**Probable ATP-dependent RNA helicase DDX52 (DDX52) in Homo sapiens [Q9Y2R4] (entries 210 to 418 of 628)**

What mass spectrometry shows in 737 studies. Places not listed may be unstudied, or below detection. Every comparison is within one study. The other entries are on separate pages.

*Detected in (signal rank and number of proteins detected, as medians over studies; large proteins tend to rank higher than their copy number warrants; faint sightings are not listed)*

LNCaP AI cells — #2700 of 6700 (1 study)
HEL cells — #2400 of 5500 (1 study)
SKM-1 cells — #2600 of 6000 (1 study)
HFFF-TERT fibroblasts (Homo sapiens with Human betaherpesvirus 5) — #2800 of 7000 (2 studies, 2100 to 3400)
bone marrow mesenchymal stem cells — #2800 of 7100 (1 study)
Panc 10.05 cells — #2500 of 5500 (1 study)
tumor pericytes — #2500 of 5600 (1 study)
BxPC-3 cells — #1900 of 3400 (2 studies)
HUVEC-CS cells — #2600 of 5900 (1 study)
MEL202 R625G-DEG cells — #3000 of 7900 (1 study)
Burkitt lymphoma tumor — #2300 of 4900 (1 study)
MM6 cells — #2600 of 5900 (1 study)
MOLT-4 cells — #2500 of 5600 (2 studies, 2400 to 2600)
head and neck squamous cell carcinoma tumor — #3200 of 9200 (1 study)
keratinocytes — #2400 of 4900 (1 study)
iPSC-derived macrophages — #3200 of 9100 (1 study)
iPSC-derived endothelial cells — #2800 of 6700 (1 study)
H441 cells — #3000 of 7700 (2 studies, 2600 to 3300)
A375 cells — #2600 of 6000 (12 studies, middle half 2200 to 3400)
NCI-H660 cells — #3300 of 9500 (1 study)
Ewing sarcoma xenograft tumors (Homo sapiens with Mus musculus) — #2600 of 5600 (1 study)
LS1034 cells — #3000 of 7900 (1 study)
COR-L24 cells — #3200 of 8500 (1 study)
colon organoids — #3000 of 7500 (1 study)
OCI-AML2 cells — #2500 of 5200 (2 studies, 2200 to 2800)
LM2 cells — #3000 of 7400 (1 study)
T24 cells — #2600 of 5700 (3 studies, 1900 to 3400)
glioma stem cells — #2900 of 6800 (2 studies, 2100 to 3600)
HPNE cells — #2400 of 4900 (1 study)
OVCAR-8 cells — #2800 of 6300 (2 studies, 2200 to 3400)
RPMI-8226 cells — #2700 of 6200 (2 studies, 2500 to 3000)
PNT1A cells — #2500 of 5300 (1 study)
A549-ACE2 cells (Homo sapiens with Severe acute respiratory syndrome-related coronavirus) — #2600 of 5700 (1 study)
Expi293F cells — #2000 of 3400 (1 study)
AGS cells — #2800 of 6400 (2 studies, 2600 to 3000)
BT-20 cells — #3200 of 8100 (1 study)
LS174T cells — #2700 of 6000 (1 study)
2102Ep cells — #2000 of 3200 (1 study)
Mono-Mac-6 cells — #2700 of 6000 (1 study)
naive pluripotent stem cells — #2300 of 4300 (1 study)
SK-MEL-239 cells — #2400 of 4700 (1 study)
kidney tubular epithelial cells — #3400 of 9200 (1 study)
A673 cells — #2800 of 5900 (2 studies, 2000 to 3600)
MM.1S cells — #2700 of 5600 (6 studies, 2600 to 3700)
HFFF-TERT fibroblasts — #3000 of 6900 (2 studies, 2900 to 3100)
Calu-3 cells (Homo sapiens with Severe acute respiratory syndrome coronavirus 2) — #3100 of 7400 (3 studies, 1500 to 3100)
low-grade serous ovarian carcinoma cell lines — #2700 of 5500 (1 study)
AML blasts — #2600 of 5000 (1 study)
AML cells — #2800 of 6000 (3 studies, 2600 to 3200)
T47D cells — #2800 of 5900 (3 studies, 1000 to 3000)
skin organoid epidermis — #3100 of 7100 (1 study)
PC-3 cells — #3000 of 6600 (8 studies, middle half 2400 to 3500)
Huh7 xenograft tumor (Homo sapiens with Mus musculus) — #2400 of 4400 (1 study)
cancer-associated fibroblasts — #3000 of 6700 (2 studies, 2900 to 3000)
iPSC-derived midbrain progenitor cells — #3000 of 6700 (1 study)
LP-1 cells — #3300 of 8100 (1 study)
iPSC-derived neural cells — #3400 of 8300 (1 study)
AsPC-1 cells — #3000 of 6700 (1 study)
CD8+ CAR-T cells — #2900 of 6400 (1 study)
MRC-5 cells (Homo sapiens with Simian adenovirus Y25 with Severe acute respiratory syndrome coronavirus 2) — #2900 of 5900 (1 study)
Caki-1 cells — #2100 of 3400 (1 study)
WPMY-1 cells — #2100 of 3100 (1 study)
SK-N-SH cells (Homo sapiens with Severe acute respiratory syndrome coronavirus 2) — #2500 of 4600 (1 study)
Ishikawa cells — #3100 of 6800 (1 study)
KM12SM cells — #3100 of 6700 (1 study)
HFFF2 cells (Homo sapiens with Human betaherpesvirus 5) — #3100 of 6800 (1 study)
vertebra bone marrow — #2800 of 5400 (1 study)
NLF cells — #2200 of 3600 (1 study)
PL-21 cells — #2800 of 5700 (1 study)
A549 cells (Homo sapiens with Severe acute respiratory syndrome coronavirus 2) — #2400 of 4100 (4 studies, 1900 to 3600)
MelJuSo cells — #3100 of 6700 (1 study)
A2780 cells — #3300 of 7600 (2 studies, 3000 to 3600)
HEK293 Flp-In cells — #3500 of 8400 (1 study)
HaCaT cells — #3500 of 8400 (3 studies, 3100 to 4100)
TEX cells — #3100 of 6800 (1 study)
A431/CCKBR cells — #2300 of 3500 (1 study)
limbal epithelial stem cells — #2400 of 4100 (1 study)
THP-1 macrophages — #2800 of 5500 (5 studies, 2100 to 3100)
valve interstitial cells — #3300 of 7600 (1 study)
MDA-MB-231 cells — #2700 of 5000 (18 studies, middle half 2200 to 3100)
ACHN cells — #2200 of 3400 (1 study)
Purkinje cells — #2200 of 3400 (1 study)
HFFF-TERT fibroblasts (Homo sapiens with Vaccinia virus) — #3200 of 6900 (2 studies, 3000 to 3500)
LPS141 cells — #3100 of 6600 (1 study)
cholangiocytes — #3300 of 7500 (1 study)
NT2-D1 cells — #2700 of 4800 (1 study)
OMM2.3 cells — #2200 of 3300 (1 study)
mobilized peripheral blood CD34+ cells — #3500 of 8300 (1 study)
HBEC3-KT cells — #2700 of 4600 (1 study)
breast tumor — #2700 of 4600 (1 study)
OCI-AML3 cells — #2600 of 4300 (3 studies, 1800 to 2600)
A375R cells — #2900 of 5600 (1 study)
ARPE-19 cells — #3200 of 6600 (2 studies, 1900 to 4400)
hTERT RPE-1 cells — #3500 of 7800 (2 studies, 1900 to 5000)
TT cells — #3500 of 8100 (1 study)
ML-2 cells — #3000 of 5800 (1 study)
peripheral blood AML blasts — #2900 of 5500 (1 study)
HPAF-II cells — #2800 of 4900 (1 study)
LM3 cells — #2900 of 5300 (1 study)
Hs 578T cells — #3000 of 5600 (2 studies, 2800 to 3200)
granulosa cells — #3000 of 5700 (1 study)
BT-549 cells — #3400 of 7200 (2 studies, 3300 to 3500)
urothelial cells (Homo sapiens with BK polyomavirus) — #3500 of 7500 (1 study)
acute myeloid leukemia cells — #2600 of 4300 (1 study)
MOLT-16 cells — #2300 of 3400 (1 study)
peripheral blood leukemia cells — #3000 of 5600 (3 studies, 2500 to 3100)
urothelial cells — #3500 of 7500 (1 study)
aortic endothelial cells — #3700 of 8600 (1 study)
N/TERT keratinocytes — #2800 of 4700 (1 study)
lymphoma cell lines — #3900 of 9100 (1 study)
PANC-1 cells — #3500 of 7200 (4 studies, 1900 to 4100)
451Lu cells — #2600 of 4000 (1 study)
SeAx cells — #2400 of 3500 (1 study)
skin — #2800 of 4700 (1 study)
SaOS-2 cells — #3400 of 7000 (1 study)
U-87 MG cells — #3700 of 7900 (2 studies, 3600 to 3700)
leukemic stem/progenitor cells — #3600 of 7800 (1 study)
brain endothelial cells — #3800 of 8500 (1 study)
BT40 cells — #2800 of 4600 (1 study)
kidney endothelial cells — #3800 of 8500 (1 study)
AC16 cells (Homo sapiens with Severe acute respiratory syndrome coronavirus 2) — #2700 of 4400 (1 study)
proximal tubular epithelial cells — #3300 of 6400 (1 study)
DKFZ-BT66 cells — #3100 of 5700 (1 study)
lung endothelial cells — #3800 of 8500 (1 study)
HUVEC — #3600 of 7500 (4 studies, 2800 to 3900)
ERα-CALUX cells — #2900 of 4700 (1 study)
iPSC-derived myoblasts — #3200 of 5700 (1 study)
dermal microvascular endothelial cells — #3400 of 6700 (2 studies)
HEK293A cells — #2800 of 4400 (1 study)
iPSC-derived astrocytes (Homo sapiens with JC polyomavirus) — #3700 of 7600 (1 study)
renal proximal tubular epithelial cells — #3700 of 7500 (1 study)
medulloblastoma — #3800 of 8200 (1 study)
renal proximal tubular epithelial cells (Homo sapiens with BK polyomavirus) — #3700 of 7500 (1 study)
A549 cells (Homo sapiens with Influenza B virus) — #3100 of 5300 (1 study)
IGROV1 cells — #3100 of 5200 (1 study)
CD4+ CAR-T cells — #3000 of 5100 (1 study)
H9 embryonic stem cells — #2900 of 4600 (1 study)
MRC-5 cells — #3300 of 5900 (1 study)
medulloblastoma tumor — #3900 of 8300 (1 study)
brain microvascular endothelial cells — #3100 of 5100 (4 studies, 2600 to 4600)
CD4+CCR6+ T cells — #3000 of 5000 (1 study)
organotypic epidermis — #3500 of 6700 (1 study)
MCF7 and T47D cells — #3700 of 7400 (1 study)
iPSC-derived neuronal cells — #3800 of 7600 (1 study)
OPM-2 cells — #3900 of 8100 (1 study)
NCI-H292 cells — #3400 of 6000 (1 study)
astrocytes (Homo sapiens with Human immunodeficiency virus 1 with Severe acute respiratory syndrome coronavirus 2) — #3300 of 5600 (1 study)
EBC-1 cells — #3700 of 7100 (1 study)
HPAC cells — #3400 of 6100 (1 study)
pericytes — #3600 of 6500 (1 study)
astrocytes — #3300 of 5600 (1 study)
osteoblasts — #3700 of 7100 (1 study)
cardiac endothelial cells — #4100 of 8400 (1 study)
SW1990 cells — #3700 of 7000 (1 study)
EGI-1 cells — #3400 of 5800 (1 study)
fibroblasts (Homo sapiens with Human betaherpesvirus 5) — #3800 of 6900 (1 study)
mesangial cells — #3800 of 6800 (1 study)
A-498 cells — #3900 of 7400 (1 study)
astrocytes (Homo sapiens with Severe acute respiratory syndrome coronavirus 2) — #3400 of 5600 (1 study)
umbilical vein endothelial cells — #3500 of 5900 (3 studies, 3300 to 3700)
ovarian tumor — #3900 of 7300 (3 studies, 3300 to 4300)
patient-derived tumoroids — #3800 of 6600 (1 study)
cerebral organoids — #3600 of 6100 (4 studies, 2200 to 5300)
vertebra — #3500 of 5700 (1 study)
induced hepatocytes — #3600 of 5900 (1 study)
U1 cells (Homo sapiens with Human immunodeficiency virus 1) — #3700 of 6400 (1 study)
SK-OV-3 cells — #3300 of 4800 (1 study)
pericytes (Homo sapiens with Severe acute respiratory syndrome coronavirus 2) — #3800 of 6500 (1 study)
bronchial epithelial cells — #3500 of 5500 (1 study)
DKFZ-BT40 cells — #3600 of 5600 (1 study)
KBM-7 cells — #4200 of 7500 (1 study)
coronary artery endothelial cells — #3300 of 4800 (1 study)
pericytes (Homo sapiens with Human immunodeficiency virus 1 with Severe acute respiratory syndrome coronavirus 2) — #3900 of 6500 (1 study)
melanoma cells — #4100 of 7400 (1 study)
Ewing sarcoma cells — #4100 of 7300 (1 study)
A549-hACE2 cells (Homo sapiens with Severe acute respiratory syndrome coronavirus 2) — #4000 of 6700 (1 study)
endothelial colony forming cells — #4400 of 8300 (1 study)
HFF-1 cells (Homo sapiens with Human betaherpesvirus 5) — #3500 of 5100 (1 study)
blood outgrowth endothelial cells — #4500 of 8300 (1 study)
fibroblasts — #4200 of 7300 (3 studies, 2300 to 4500)
fibroblasts (Homo sapiens with Murine respirovirus) — #4200 of 7300 (1 study)
naive T cells — #3600 of 5400 (1 study)
liver endothelial cells — #4500 of 8400 (1 study)
cardiac organoids — #4000 of 6600 (1 study)
foreskin fibroblasts — #4200 of 7200 (1 study)
bronchial epithelial cells (Homo sapiens with Severe acute respiratory syndrome coronavirus 2) — #3700 of 5400 (1 study)
lung — #5000 of 9800 (2 studies, 3800 to 6100)
jejunal enteroids — #4100 of 6700 (1 study)
RCC4 cells — #4000 of 6300 (1 study)
BJ-5ta cells — #4000 of 6400 (1 study)
bronchial epithelial cells (Homo sapiens with Severe acute respiratory syndrome-related coronavirus) — #3700 of 5400 (1 study)
HaCaT cells (Homo sapiens with Human alphaherpesvirus 1) — #4100 of 6600 (1 study)
colorectal adenoma — #4000 of 6300 (2 studies, 3600 to 4500)
A549-hACE2 cells — #4200 of 6700 (1 study)
pleura — #3800 of 5500 (1 study)
GSC456 glioblastoma stem cells — #4300 of 7000 (1 study)
testis — #3900 of 5700 (1 study)
dermal fibroblasts — #4100 of 6200 (4 studies, 3300 to 5100)
AC16 cells — #4200 of 6500 (2 studies, 4000 to 4400)
transplanted colon organoids — #4300 of 6700 (1 study)
pancreatic tumor — #4800 of 8200 (2 studies, 4600 to 4900)
HFFF2 cells — #4300 of 6700 (1 study)
colorectal tumor — #4800 of 8000 (2 studies, 3900 to 5700)
EA.hy926 cells — #4800 of 7900 (2 studies, 4000 to 5500)
hepatic stellate cells — #4300 of 6400 (1 study)
OECM-1 cells — #4400 of 6700 (1 study)
iPSC-derived astrocytes — #4600 of 6900 (2 studies)
MFM223 and MDA-MB-231 cells — #4800 of 6900 (1 study)
liver metastasis — #4900 of 7000 (1 study)